Ankyrin repeat domain-containing protein 2A (AKR2A) in Arabidopsis thaliana

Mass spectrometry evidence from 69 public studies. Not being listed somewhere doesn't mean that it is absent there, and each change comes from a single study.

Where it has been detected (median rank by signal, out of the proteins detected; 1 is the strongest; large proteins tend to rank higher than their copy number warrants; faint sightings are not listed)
leaf epidermis; #490 of 3700 (1 study)
whole plant; #560 of 4500 (4 studies, 420 to 810)
leaf; #390 of 2100 (17 studies, middle half 240 to 580)
seedling; #560 of 3800 (19 studies, middle half 340 to 890)
shoot; #660 of 4400 (3 studies, 410 to 720)
rosette; #500 of 2500 (5 studies, 280 to 1300)
dry seed; #550 of 2800 (1 study)
embryo; #470 of 1900 (1 study)
leaf epidermis (Arabidopsis thaliana with Fusarium graminearum); #680 of 3600 (1 study)
seedling (Arabidopsis thaliana with Actinacidiphila cocklensis); #760 of 2400 (1 study)
seedling (Arabidopsis thaliana with Actinacidiphila bryophytorum); #890 of 2400 (1 study)
cultured cells; #1100 of 3500 (3 studies, 960 to 2200)
mature pollen; #1200 of 3700 (1 study)
cell suspension culture; #1400 of 4800 (1 study)
root; #1700 of 6100 (4 studies, 1400 to 4000)
seed; #2200 of 7800 (1 study)

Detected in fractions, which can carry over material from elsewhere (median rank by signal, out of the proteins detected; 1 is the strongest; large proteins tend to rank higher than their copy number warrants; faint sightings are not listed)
seedling, heat-stable proteome; #67 of 650 (1 study)
germinating seed, heat-stable proteome; #79 of 490 (1 study)
leaf, membranes; #220 of 2600 (1 study)
cell suspension culture, soluble fraction; #410 of 6000 (1 study)
leaf, ammonium sulfate fraction; #240 of 1300 (1 study)
chloroplasts; #470 of 3700 (1 study)
hypocotyl, cytosol; #420 of 2900 (1 study)

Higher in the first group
seeds of Arabidopsis thaliana accession Cvi-0 | imbibed (48 h) vs after-ripened seeds, monosomal fraction | 1.9-fold (n=3)
whole seedlings of Arabidopsis thaliana Col-0 grown 3 days in the dark | 24 h white light vs 0 h (etiolated) | 1.5-fold (n=3)
whole seedlings of Arabidopsis thaliana Col-0 grown 3 days in the dark | 48 h white light vs 0 h (etiolated) | 1.7-fold (n=3)
whole seedlings of Arabidopsis thaliana Col-0 grown 3 days in the dark | 72 h white light vs 0 h (etiolated) | 1.9-fold (n=3)
whole seedlings of Arabidopsis thaliana Col-0 grown 3 days in the dark | 96 h white light vs 0 h (etiolated) | 2-fold (n=3)

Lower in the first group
leaves of Arabidopsis thaliana | amiNAA10 knockdown vs wild type | 1.5-fold (n=3)
6-day-old Arabidopsis thaliana Col-0 seedlings | lincomycin vs untreated, in Col-0 | 1.7-fold (n=3)
6-day-old Arabidopsis thaliana gun1-102 mutant seedlings | lincomycin vs untreated, in gun1-102 mutant | 1.8-fold (n=3)

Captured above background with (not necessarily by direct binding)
transgenic Arabidopsis thaliana seedlings expressing TurboID fusions, grown 16 days on 14N or 15N medium | BIN2-YFP-TurboID vs YFP-YFP-TurboID proximity labeling | 6.4-fold (n=2)
anti-GFP pull-downs from three-week-old Arabidopsis thaliana plants | SWP73B-YFP pull-down vs YFP-only control | 3-fold (n=6)
anti-GFP pull-downs from three-week-old Arabidopsis thaliana plants | SWI3D-YFP pull-down vs YFP-only control | 2.3-fold (n=3)
anti-GFP pull-downs from 5-day-old Arabidopsis thaliana seedlings | TML-GFP pull-down vs Col-0 control pull-down | 2.3-fold (n=3)
streptavidin pull-downs of biotinylated proteins from Arabidopsis thaliana seedlings | Turbo-FMT pull-down vs Turbo-YFP pull-down | 2.2-fold (n=2)

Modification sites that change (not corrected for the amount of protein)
K121 ubiquitination (K-ε-GG) (Q9SAR5): 10-day-old Arabidopsis thaliana seedlings | dexamethasone (10 µM, 6 h, VND7 induction) vs mock, in VND7-VP16-GR line | 2-fold higher (n=4)
K15 ubiquitination (K-ε-GG) (Q9SAR5): 10-day-old Arabidopsis thaliana seedlings | dexamethasone (10 µM, 6 h, VND7 induction) vs mock, in VND7-VP16-GR line | 2.7-fold higher (n=4)
K156 ubiquitination (K-ε-GG) (Q9SAR5): 10-day-old Arabidopsis thaliana seedlings | dexamethasone (10 µM, 6 h, VND7 induction) vs mock, in VND7-VP16-GR line | 2.5-fold higher (n=4)
K17 ubiquitination (K-ε-GG) (Q9SAR5): 10-day-old Arabidopsis thaliana seedlings | dexamethasone (10 µM, 6 h, VND7 induction) vs mock, in VND7-VP16-GR line | 2.3-fold higher (n=4)
K187 ubiquitination (K-ε-GG) (Q9SAR5): 10-day-old Arabidopsis thaliana seedlings | dexamethasone (10 µM, 6 h, VND7 induction) vs mock, in VND7-VP16-GR line | 2.3-fold higher (n=4)
K7 ubiquitination (K-ε-GG) (Q9SAR5): 10-day-old Arabidopsis thaliana seedlings | dexamethasone (10 µM, 6 h, VND7 induction) vs mock, in VND7-VP16-GR line | 1.7-fold higher (n=4)